**Mus musculus Phip PH-interacting protein**

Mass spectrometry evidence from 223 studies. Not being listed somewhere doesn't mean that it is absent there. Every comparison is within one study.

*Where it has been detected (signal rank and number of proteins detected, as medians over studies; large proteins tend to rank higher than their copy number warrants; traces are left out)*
cancer-associated fibroblasts [rank 740 of 5500 (1 study)]
B cells [rank 990 of 6800 (2 studies, 450 to 1500)]
ML-1 cells [rank 1100 of 7000 (1 study)]
mIMCD-3 cells [rank 940 of 4700 (1 study)]
Th17 cells [rank 1100 of 6000 (1 study)]
activated B cells [rank 1300 of 7800 (2 studies, 1000 to 1600)]
spleen B cells [rank 1100 of 5900 (2 studies, 1100 to 1200)]
NSC-34 cells [rank 1300 of 6300 (1 study)]
colon epithelium (Mus musculus with Citrobacter rodentium) [rank 1400 of 6300 (1 study)]
B16-F10 cells [rank 1500 of 7400 (1 study)]
Y1 cells [rank 1000 of 3400 (1 study)]
MH22a cells [rank 1400 of 6300 (1 study)]
bone marrow pro/pre-B cells [rank 1300 of 4200 (1 study)]
activated CD4+ T cells [rank 1400 of 4600 (2 studies, 1200 to 1700)]
cortical astrocytes [rank 1700 of 6500 (1 study)]
LLC cells [rank 1600 of 5500 (1 study)]
N9 microglia [rank 1800 of 6300 (1 study)]
lymph node T cells [rank 1900 of 7000 (1 study)]
cortical neurons (Mus musculus with West Nile virus) [rank 1700 of 4800 (1 study)]
colon epithelial cells [rank 2100 of 6800 (3 studies, 1700 to 4300)]
naive CD4+ T cells [rank 1600 of 4200 (2 studies, 1300 to 1900)]
head [rank 2000 of 5800 (1 study)]
blood progenitor cells [rank 2400 of 8300 (1 study)]
MutuDC cells [rank 2200 of 6400 (1 study)]
neural retina [rank 2100 of 6200 (2 studies, 1200 to 3100)]
Th2 cells [rank 2300 of 7200 (2 studies, 2200 to 2400)]
MIN6 cells [rank 2000 of 5600 (2 studies, 1800 to 2300)]
glomeruli [rank 2700 of 9700 (1 study)]
fibroblasts [rank 2200 of 6400 (2 studies, 1600 to 2800)]
E0771 cells [rank 2100 of 6000 (1 study)]
IMG microglial cells [rank 2500 of 7700 (2 studies, 1400 to 3600)]
inhibitory forebrain neurons [rank 1800 of 3800 (1 study)]
embryo [rank 2200 of 5700 (1 study)]
pancreatic cancer cells [rank 2500 of 7100 (1 study)]
full-grown oocytes [rank 2000 of 4200 (1 study)]
anterior presomitic mesoderm [rank 2600 of 7500 (1 study)]
ovary [rank 2300 of 5900 (1 study)]
hepatoma cells [rank 2900 of 8600 (1 study)]
cerebral microvessels [rank 1500 of 2300 (1 study)]
T-cell blasts [rank 2000 of 4100 (1 study)]
T cells [rank 2600 of 6800 (2 studies, 1900 to 3200)]
striatum [rank 3000 of 8800 (1 study)]
induced regulatory T cells [rank 2000 of 3800 (1 study)]
mesangial cells [rank 2000 of 3500 (1 study)]
podocytes [rank 2900 of 7400 (1 study)]
primary myoblasts [rank 2400 of 5000 (2 studies, 1200 to 3500)]
forebrain [rank 2900 of 7600 (1 study)]
embryonic fibroblasts [rank 2700 of 6400 (14 studies, middle half 2200 to 3600)]
natural killer cells [rank 2300 of 4600 (1 study)]
Ba/F3 cells [rank 2500 of 5300 (2 studies, 2300 to 2600)]
naive CD8+ T cells [rank 2400 of 4700 (2 studies, 1900 to 2800)]
marginal zone B cells [rank 2400 of 4900 (1 study)]
splenic marginal zone B cells [rank 2400 of 4900 (1 study)]
somites [rank 3000 of 7500 (1 study)]
neural stem cells [rank 2200 of 4000 (1 study)]
lung adenocarcinoma cells [rank 2600 of 5500 (1 study)]
CD4+ T cells [rank 3000 of 7100 (7 studies, 1500 to 3700)]
peritoneal exudate cells [rank 2500 of 4700 (1 study)]
muscle stem cells [rank 2800 of 5900 (2 studies, 2400 to 3100)]
posterior presomitic mesoderm [rank 3100 of 7400 (1 study)]
CD8+ T cells [rank 3000 of 6800 (8 studies, middle half 2300 to 3600)]
MEF cells [rank 2600 of 5100 (1 study)]
cytotoxic T cells [rank 3000 of 6700 (4 studies, 2700 to 3300)]
mast cells [rank 3000 of 6600 (1 study)]
lung tumor [rank 2700 of 5500 (1 study)]
Hoxb8-derived neutrophils [rank 2300 of 3900 (1 study)]
forebrain excitatory neurons [rank 2600 of 4700 (1 study)]
CGR8 cells [rank 2900 of 6000 (1 study)]
bone marrow-derived macrophages [rank 3100 of 6400 (4 studies, 2000 to 4200)]
neocortex [rank 2800 of 5100 (1 study)]
NIH-3T3 cells [rank 2900 of 5700 (5 studies, 1800 to 3300)]
glomerular endothelial cells [rank 2500 of 4000 (1 study)]
AML cells [rank 2900 of 5600 (1 study)]
embryonic stem cells [rank 2700 of 5000 (18 studies, middle half 2600 to 3000)]
microglia [rank 3300 of 7200 (2 studies, 2800 to 3800)]
lineage-negative bone marrow cells [rank 2500 of 4000 (1 study)]
femur [rank 3100 of 6200 (1 study)]
Neuro-2a cells [rank 2900 of 5200 (2 studies, 1500 to 4300)]
forearm bone [rank 3200 of 6400 (1 study)]
retina [rank 2900 of 5300 (4 studies, 1700 to 4500)]
LM3 cells [rank 3100 of 5800 (1 study)]
Hoxb8 progenitor cells [rank 2800 of 4800 (1 study)]
fetal liver HSPCs [rank 2500 of 3800 (1 study)]
adipose tissue [rank 3300 of 6500 (1 study)]
gastruloids [rank 2900 of 5000 (1 study)]
thymus [rank 3700 of 7900 (2 studies, 3400 to 3900)]
primary neurons [rank 4000 of 9200 (1 study)]
spinal cord macrophages [rank 3800 of 8400 (1 study)]
bone marrow neutrophils [rank 2700 of 4200 (1 study)]
preCFU-E bone marrow progenitors [rank 2800 of 4400 (1 study)]
γδT17 cells [rank 3300 of 6100 (1 study)]
cerebral cortex [rank 3400 of 6300 (3 studies, 1300 to 3700)]
pancreatic epithelial cells [rank 3100 of 5400 (1 study)]
GT1-7 cells [rank 2800 of 4200 (1 study)]
blood myeloid cells [rank 3300 of 6000 (1 study)]
pluripotent stem cells [rank 3600 of 7000 (1 study)]
heart [rank 3300 of 5900 (1 study)]
spinal cord [rank 3700 of 6900 (1 study)]
pelvis [rank 3400 of 6100 (1 study)]
RAW264.7 cells [rank 3500 of 6200 (1 study)]
kidney glomerulus [rank 4100 of 8800 (1 study)]
CLU177 cells [rank 2900 of 4100 (1 study)]
preMegE bone marrow progenitors [rank 2900 of 4200 (1 study)]
J774A.1 cells [rank 3400 of 5900 (1 study)]
hippocampal neurons [rank 4000 of 8000 (1 study)]
pancreatic islets [rank 3500 of 5900 (3 studies, 3200 to 3500)]
brain [rank 4000 of 7600 (5 studies, 1400 to 4300)]
lung [rank 4300 of 8800 (4 studies, 2200 to 6200)]
peritoneal mast cells [rank 3100 of 4700 (1 study)]
spleen [rank 4000 of 7500 (7 studies, 2300 to 4700)]
B16 cells [rank 3500 of 5600 (1 study)]
immortalized bone marrow-derived macrophages [rank 3600 of 5700 (2 studies, 3100 to 4000)]
preosteoclasts [rank 3500 of 5600 (1 study)]
cortical neurons [rank 3500 of 5500 (5 studies, 1800 to 3600)]
hippocampus [rank 4400 of 8400 (1 study)]
BMA3.1A7 cells [rank 3600 of 5500 (1 study)]
liver [rank 4600 of 8900 (2 studies, 3900 to 5300)]
glomerulus [rank 3800 of 6100 (3 studies, 2500 to 4600)]
cerebellum [rank 4000 of 6700 (4 studies, 3600 to 4200)]
spermatogonia [rank 4300 of 7300 (1 study)]
thoracic aorta [rank 4500 of 7900 (1 study)]
kidney [rank 5000 of 9400 (2 studies, 4800 to 5100)]
visceral adipose tissue [rank 4900 of 8700 (1 study)]
tenocytes [rank 4200 of 6200 (1 study)]
BV-2 cells [rank 4500 of 7100 (2 studies, 3500 to 5600)]
subcutaneous adipose tissue [rank 5000 of 8700 (1 study)]
embryo head [rank 4600 of 7400 (1 study)]
diaphragm [rank 4300 of 6100 (1 study)]
splenic red pulp macrophages [rank 4400 of 6400 (1 study)]
lung fibroblasts [rank 4800 of 7100 (1 study)]
intestinal epithelial cells [rank 5100 of 7300 (1 study)]
brown adipose tissue [rank 5400 of 7900 (1 study)]

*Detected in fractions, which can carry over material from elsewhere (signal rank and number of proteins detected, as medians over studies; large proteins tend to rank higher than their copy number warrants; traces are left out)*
embryonic stem cells, mitotic chromosomes [rank 240 of 3100 (1 study)]
forebrain excitatory neurons, nucleus [rank 220 of 2100 (1 study)]
early differentiated embryonic stem cells, chromatin [rank 340 of 4200 (1 study)]
epiblast stem cells, chromatin [rank 480 of 4000 (1 study)]
brain, pericentric heterochromatin [rank 480 of 2800 (1 study)]
embryonic stem cells, chromatin [rank 540 of 3400 (6 studies, 280 to 1200)]
pluripotent stem cells, chromatin [rank 770 of 5600 (1 study)]
embryonic stem cells, nucleus [rank 800 of 3100 (1 study)]

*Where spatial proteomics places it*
nuclear chromatin [E14TG2a cells]
chromatin [E14TG2a cells]

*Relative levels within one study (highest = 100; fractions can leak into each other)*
mesangial cells 100, glomerular endothelial cells 68, podocytes 50
blastocyst 100, MII oocytes 74, late 1-cell embryo 34
microglia 100, BV-2 cells 25, cultured microglia 12
fractions of neural stem cells: nucleus 100, cytosol 5, whole 3
fractions of 4T1 cells: small extracellular vesicles 100, blebbisomes 55, large extracellular vesicles 26, 2800 g pellet 20, down to motile vesicles 9

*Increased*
primary B cells from mouse lymph nodes, activated in culture; LPS + IL-4 stimulation vs naive: 2.4-fold (n=3)
CD19+ B cells sorted from lymph nodes of adult C57BL/6 mice; LPS and IL-4 (24 h) vs naive: 1.9-fold (n=3)
splenic CD23+ B cells from mice, purified and stimulated in vitro; TLR9 ligand added vs none, in wild-type B cells stimulated with anti-IgM and anti-CD40: 1.4-fold (n=4)
splenic CD23+ B cells from mice, purified and stimulated in vitro; TLR9 ligand added vs none, in Rock1 knockout B cells stimulated with anti-IgM and anti-CD40: 1.4-fold (n=4)
B cells purified from lymph nodes of adult C57BL/6 mice; anti-CD40 + IL-4 (40 h) vs naive: 2-fold (n=3)
EpCAM+ colonic epithelial cells sorted from distal colon of C57BL/6 mice; wild-type C. rodentium-attached cells (6 dpi) vs uninfected: 1.4-fold (n=3)
EpCAM+ colonic epithelial cells sorted from distal colon of C57BL/6 mice; CRM12 C. rodentium-attached cells (6 dpi) vs uninfected: 1.5-fold (n=3)
mouse embryonic fibroblasts and early iPSC colonies during reprogramming with Yamanaka factors; CYLD-deficient vs wild-type, day 4 of reprogramming: 1.9-fold (n=3)
chromatin purified by SPACE from 46C mouse embryonic stem cells; 2i + LIF medium vs serum + LIF medium: 1.5-fold (n=2)
46C mouse embryonic stem cells; 2i + LIF medium vs serum + LIF medium: 1.5-fold (n=2)
immortalized bone-marrow-derived macrophages from mice; Pam3CSK4 priming then transfected Kdo2-lipid A vs untreated: 5-fold (n=3)
intestinal epithelial cells isolated from the colon of mice; wild-type Citrobacter rodentium infection vs uninfected: 1.5-fold (n=2)
mouse MH22a hepatoma cells; tirapazamine-resistant subline (kept in 5 µM tirapazamine) vs parental line: 1.3-fold (n=3)
mouse NIH-3T3 fibroblasts; valinomycin vs vehicle: 3.2-fold (n=3)
sorted male germ cells from mouse testis; early pachytene vs zygotene spermatocytes: 2.2-fold (n=3)

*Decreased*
membrane fraction of bone marrow cells from INR leukemic mice co-cultured with bone marrow endothelial cells; Compound 27 Elovl1 inhibitor (7 days) vs vehicle: 2-fold (n=3)
EpCAM+ colonic epithelial cells sorted from distal colon of C57BL/6 mice; C. rodentium-attached vs non-attached cells, wild-type infection at 6 dpi: 1.5-fold (n=3)
mouse E14Tg2a embryonic stem cells; 2iL to serum/LIF for 7 days vs 2iL: 1.5-fold (n=3)
mouse Hepa1-6 hepatoma cells; 6-AN/Cys@ZIF-8 (24 h) vs untreated: 2-fold (n=4)
kidney of C57BL/6J mice; 4 weeks vs 1 week of age: 2.9-fold (n=10)
mouse oocytes and preimplantation embryos; late 2-cell embryo vs late 1-cell embryo: quantified only in late 1-cell (n=3)
cultured primary mouse mast cells; IgE and IL-4 vs untreated: 2-fold (n=4)
cultured primary mouse mast cells; IL-4 and IL-33 vs untreated: 1.5-fold (n=4)
cultured primary mouse mast cells; IgE, IL-4 and IL-33 vs untreated: 1.9-fold (n=4)
oocyte-like cells (mini-oocytes) induced in culture from mouse embryonic stem cells vs fully grown oocytes collected from ovaries of mice; 4F mini-oocytes (day 21) vs in vivo fully grown oocytes: 83-fold (n=3)
oocyte-like cells (mini-oocytes) induced in culture from mouse embryonic stem cells vs fully grown oocytes collected from ovaries of mice; 8F mini-oocytes (day 21) vs in vivo fully grown oocytes: 46-fold (n=3)
pancreatic islets of female mice; beta-cell Vps41 knockout vs floxed control: 1.9-fold (n=3)
mouse RAW264.7 macrophage cell line; IFN-γ and LPS (24 h) vs untreated: 11-fold (n=3, technical repeats)
sorted male germ cells from mouse testis; zygotene vs leptotene spermatocytes: 1.7-fold (n=3)

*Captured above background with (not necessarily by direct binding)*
anti-GR ChIP pull-downs from mouse embryonic fibroblasts; anti-GR pull-down vs IgG pull-down, in wild-type cells: quantified only in wild-type GR (n=3)
mitotic lysate pellet of metaphase-arrested mouse E14Tg2a embryonic stem cells; flow-sorted mitotic chromosomes vs mitotic lysate pellet: 6.9-fold (n=3)
chromatin immunoprecipitates from formaldehyde-crosslinked lung of C57BL/6N mice; BMAL1 pull-down vs IgG control, ZT7: 3.4-fold (n=3)
streptavidin pull-downs of biotinylated proteins from S-phase synchronized mouse NIH3T3 cells; MCM2-TurboID pull-down vs control: 25-fold (n=2)
streptavidin pull-downs of biotinylated proteins from S-phase synchronized mouse NIH3T3 cells; POLE3-TurboID pull-down vs control: 130-fold (n=2)
streptavidin pull-downs of biotinylated proteins from S-phase synchronized mouse NIH3T3 cells; POLE4-TurboID pull-down vs control: 15-fold (n=2)

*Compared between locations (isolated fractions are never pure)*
extracellular vesicles from mouse 4T1 breast cancer cells; MoVes vs small EVs: 10-fold lower (n=3)
Mus musculus; isolated brain endothelial cells vs full brain tissue: quantified only in Brain endothelial cells (n=4)
Mus musculus; cerebellum vs frontal cortex: 2.2-fold higher (n=8)
Mus musculus; cTECs vs mTECs: 1.3-fold lower (n=3)
Mus musculus; liver vs brain: 1.4-fold lower (n=2)
mouse neural stem cells; nucleus vs whole cell input: 28-fold higher (n=4)
mouse neural stem cells; nucleus vs cytosol: 18-fold higher (n=4)
Mus musculus T-cell blasts; TIS vs parental cell lysate: 2.4-fold lower (n=3)

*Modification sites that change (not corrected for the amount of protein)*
S1281 phosphorylation (Q8VDD9): mouse Ba/F3 pro-B cells expressing JAK2 V617F; Ybx1 shRNA knockdown vs non-targeting shRNA: 1.5-fold higher (n=4)
S1281 and/or S1283 phosphorylation (Q8VDD9): mouse 3T3-L1 adipocytes differentiated in culture; chronic insulin vs untreated, both insulin-stimulated: 1.9-fold lower (n=4)
S1281 and/or S1283 phosphorylation (Q8VDD9): hearts of 15-week-old male FVB mice; ERRα knockout vs wild type: quantified only in ERRα KO (n=5)
S1281 and/or S1283 phosphorylation (Q8VDD9): mouse NMuMG mammary epithelial cells stably expressing the indicated construct; Fgfr2 lacking exon 18 overexpression vs GFP: 1.6-fold lower (n=4)
S1281 and/or S1283 phosphorylation (Q8VDD9): mouse NMuMG mammary epithelial cells stably expressing the indicated construct; Fgfr2 lacking exon 18 fused to Bicc1 vs full-length Fgfr2 fused to Bicc1: 1.8-fold lower (n=3)
S1283 phosphorylation (Q8VDD9): mouse Ba/F3 pro-B cells expressing JAK2 V617F; Ybx1 shRNA knockdown vs non-targeting shRNA: 1.5-fold higher (n=4)
S1315 phosphorylation (Q8VDD9): mouse Ba/F3 pro-B cells expressing JAK2; EPO vs untreated, wild-type JAK2: 4.3-fold higher (n=4)
S1315 phosphorylation (Q8VDD9): ULK1/ULK2 double knockout mouse embryonic fibroblasts; HBSS starvation (1 h) vs fed DMEM, in ULK1-re-expressing cells: 2.6-fold lower (n=5)
S1315 phosphorylation (Q8VDD9): Erk1-knockout, Erk2-null mouse embryonic stem cells expressing analogue-sensitive Erk2 Q103A and inducible cRAF-ErT2; 4OHT induction of cRAF-ErT2 (2 h) vs non-induced, both with DMSO: 3.8-fold higher (n=3)
S1315 phosphorylation (Q8VDD9): Erk1-knockout, Erk2-null mouse embryonic stem cells expressing analogue-sensitive Erk2 Q103A and inducible cRAF-ErT2; 1-NM-PP1 vs DMSO pretreatment, both with 4OHT induction: 4.4-fold lower (n=3)
S1315 phosphorylation (Q8VDD9): hippocampus of adult male C57BL/6N mice; pilocarpine-induced status epilepticus vs mock treatment, both 4 h after, diazepam given to both: 3-fold higher (n=4)
S1315 phosphorylation (Q8VDD9): hippocampus of adult male C57BL/6N mice; pilocarpine-induced status epilepticus vs mock treatment, both 24 h after, diazepam given to both: 2.1-fold higher (n=4)
S1315 phosphorylation (Q8VDD9): mouse NMuMG mammary epithelial cells stably expressing the indicated construct; Fgfr2 lacking exon 18 overexpression vs GFP: 1.8-fold lower (n=4)
S1315 phosphorylation (Q8VDD9): mouse NMuMG mammary epithelial cells stably expressing the indicated construct; Fgfr2 lacking exon 18 fused to Bicc1 vs full-length Fgfr2 fused to Bicc1: 2-fold lower (n=3)
S1449 phosphorylation (Q8VDD9): quiescent primary lung fibroblasts from mice, grown to confluence in culture; 450 mOsm/l medium vs 350 mOsm/l control, both at 37 °C: 2.2-fold higher (n=2)
S1449 phosphorylation (Q8VDD9): quiescent primary lung fibroblasts from mice, grown to confluence in culture; 32 °C vs 37 °C, both in 350 mOsm/l medium: 1.8-fold lower (n=2)
S1457 phosphorylation (Q8VDD9): mouse Ba/F3 pro-B cells expressing JAK2; JAK2 V617F vs wild-type JAK2, both untreated: quantified only in WT untreated (n=4)
S1476 phosphorylation (Q8VDD9): mouse embryonic stem cells grown in SILAC medium; etoposide (0.5 µM, 4 h) vs untreated: 2.6-fold lower (n=2)
S659 phosphorylation (Q8VDD9): mouse Ba/F3 pro-B cells expressing JAK2 V617F; Ybx1 shRNA knockdown vs non-targeting shRNA: quantified only in Ybx1 knockdown (n=4)
S674 phosphorylation (Q8VDD9): 3T3-L1 adipocytes differentiated in culture from fibroblasts; insulin stimulation vs no insulin, both untreated: 11-fold higher (n=4)
S674 phosphorylation (Q8VDD9): mouse 3T3-L1 adipocytes differentiated in culture; insulin (100 nM, 10 min) vs no insulin, in control cells: 41-fold higher (n=6)
S674 phosphorylation (Q8VDD9): mouse 3T3-L1 adipocytes differentiated in culture; insulin (100 nM, 10 min) vs no insulin, in dexamethasone-treated cells: quantified only in dex insulin (n=4)
S674 phosphorylation (Q8VDD9): mouse 3T3-L1 adipocytes differentiated in culture; antimycin A vs untreated, both insulin-stimulated: 1.9-fold lower (n=4)
S674 phosphorylation (Q8VDD9): mouse Ba/F3 pro-B cells expressing JAK2; ruxolitinib and EPO vs EPO alone, wild-type JAK2: quantified only in WT EPO (n=4)
S674 phosphorylation (Q8VDD9): ULK1/ULK2 double knockout mouse embryonic fibroblasts; HBSS starvation (1 h) vs fed DMEM, in ULK1-re-expressing cells: 4-fold lower (n=5)
S674 phosphorylation (Q8VDD9): Erk1-knockout, Erk2-null mouse embryonic stem cells expressing analogue-sensitive Erk2 Q103A and inducible cRAF-ErT2; 4OHT induction of cRAF-ErT2 (2 h) vs non-induced, both with DMSO: 1.8-fold higher (n=3)
S674 phosphorylation (Q8VDD9): Erk1-knockout, Erk2-null mouse embryonic stem cells expressing analogue-sensitive Erk2 Q103A and inducible cRAF-ErT2; 1-NM-PP1 vs DMSO pretreatment, both with 4OHT induction: 1.5-fold lower (n=3)
S677 phosphorylation (Q8VDD9): mouse Ba/F3 pro-B cells expressing JAK2; EPO vs untreated, wild-type JAK2: 3.1-fold higher (n=4)
S677 phosphorylation (Q8VDD9): mouse Ba/F3 pro-B cells expressing JAK2; ruxolitinib and EPO vs EPO alone, wild-type JAK2: 11-fold lower (n=4)
S683 phosphorylation (Q8VDD9): mouse NMuMG mammary epithelial cells stably expressing the indicated construct; Fgfr2 lacking exon 18 overexpression vs GFP: quantified only in GFP control (n=4)
S692 phosphorylation (Q8VDD9): ULK1/ULK2 double knockout mouse embryonic fibroblasts; HBSS starvation (1 h) vs fed DMEM, in ULK1-re-expressing cells: 1.9-fold lower (n=5)
S911 phosphorylation (Q8VDD9): mouse Ba/F3 pro-B cells expressing JAK2; JAK2 V617F vs wild-type JAK2, both untreated: quantified only in V617F untreated (n=4)
T1746 phosphorylation (Q8VDD9): ULK1/ULK2 double knockout mouse embryonic fibroblasts; HBSS starvation (1 h) vs fed DMEM, in ULK1-re-expressing cells: 3.6-fold lower (n=5)